Arabidopsis thaliana RPS11C Small ribosomal subunit protein uS17x [P42733]

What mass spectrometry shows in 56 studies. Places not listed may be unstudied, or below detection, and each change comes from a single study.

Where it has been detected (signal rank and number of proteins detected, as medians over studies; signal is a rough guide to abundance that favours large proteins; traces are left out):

- seed — no. 360 of 7800 (1 study)
- embryo — no. 210 of 1900 (1 study)
- mature pollen — no. 320 of 3700 (1 study)
- root — no. 490 of 5700 (6 studies, 140 to 3900)
- shoot — no. 580 of 4400 (5 studies, 380 to 1200)
- whole plant — no. 960 of 4600 (5 studies, 220 to 1200)
- seedling — no. 910 of 4200 (14 studies, middle half 620 to 1300)
- seedling (Arabidopsis thaliana with Actinacidiphila cocklensis) — no. 840 of 2400 (1 study)
- dry seed — no. 930 of 2800 (1 study)
- rosette — no. 1100 of 3100 (4 studies, 470 to 1500)
- leaf — no. 1000 of 2800 (9 studies, middle half 610 to 1200)
- cell suspension culture — no. 1400 of 4800 (1 study)
- seedling (Arabidopsis thaliana with Actinacidiphila bryophytorum) — no. 980 of 2400 (1 study)
- cultured cells — no. 1600 of 3500 (3 studies, 630 to 2400)

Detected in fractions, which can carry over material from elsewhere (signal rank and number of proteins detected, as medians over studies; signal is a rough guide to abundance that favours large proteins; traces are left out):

- root, plasma membrane — no. 230 of 4800 (1 study)
- seed, monosomes — no. 400 of 6300 (1 study)
- leaf, membranes — no. 330 of 2600 (1 study)
- seed, polysomes — no. 530 of 5300 (1 study)
- inflorescence, nuclei-enriched extract — no. 620 of 3200 (1 study)
- cultured cells, clathrin-coated vesicles — no. 900 of 3400 (1 study)

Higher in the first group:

- seeds of Arabidopsis thaliana Col-0 | 48 h vs 26 h after imbibition | 1.9-fold (n=3)
- seedlings of Arabidopsis thaliana Col-0 | gun1-101 clpc1 double mutant (20 days) vs wild type (11 days) | 1.5-fold (n=3)

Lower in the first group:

- seeds of Arabidopsis thaliana accession Cvi-0 vs seeds of Arabidopsis thaliana accession Col-0 | Cvi-0 vs Col-0, imbibed seeds, monosomal fraction | 13-fold (n=3)
- seeds of Arabidopsis thaliana accession Cvi-0 vs seeds of Arabidopsis thaliana accession Col-0 | Cvi-0 vs Col-0, imbibed seeds, polysomal fraction | 3.3-fold (n=3)
- seedlings of Arabidopsis thaliana bes1-D mutant | 150 mM NaCl for 2 days vs untreated, in bes1-D | 4.5-fold (n=3)
- Arabidopsis thaliana plants | nitrogen starvation vs control with nitrogen, in atg7 knockout | 1.6-fold (n=4)

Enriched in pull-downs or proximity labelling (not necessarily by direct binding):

- oligo(dT) RNA interactome capture pull-downs from leaves of mature Arabidopsis thaliana Col-0 plants | UV crosslinked vs non-crosslinked oligo(dT) capture | quantified only in UV crosslinked (n=4)
- anti-GFP pull-downs from leaves of adult Arabidopsis thaliana plants inoculated with Pseudomonas syringae pv. tomato DC3000 hrcC- | YFP-RH3 pull-down vs untransformed control, Pst DC3000 hrcC- inoculated | 4.7-fold (n=3)
- anti-GFP pull-downs from 4-day-old Arabidopsis thaliana seedlings | TPLATE-GFP pull-down vs Col-0 control | 9.3-fold (n=3)
- immunoprecipitates from total extracts of Arabidopsis thaliana seedlings | RPL18 pull-down vs Col-0 control | quantified only in RPL18 IP (n=2)
- immunoprecipitates from mitochondria-enriched fractions of Arabidopsis thaliana seedlings | RPL18 pull-down vs Col-0 control | quantified only in RPL18 IP (n=2)
- streptavidin pull-downs from 7-day-old Arabidopsis thaliana seedlings expressing TurboID-Venus-ROP6 vs streptavidin pull-downs from 7-day-old Arabidopsis thaliana seedlings expressing TurboID-YFP | TurboID-ROP6 pull-down vs TurboID-YFP alone, both mock-treated | 4.4-fold (n=3)
- streptavidin pull-downs from 7-day-old Arabidopsis thaliana seedlings expressing TurboID-Venus-ROP6 vs streptavidin pull-downs from 7-day-old Arabidopsis thaliana seedlings expressing TurboID-YFP | TurboID-ROP6 pull-down vs TurboID-YFP alone, both IAA-treated | 2.4-fold (n=3)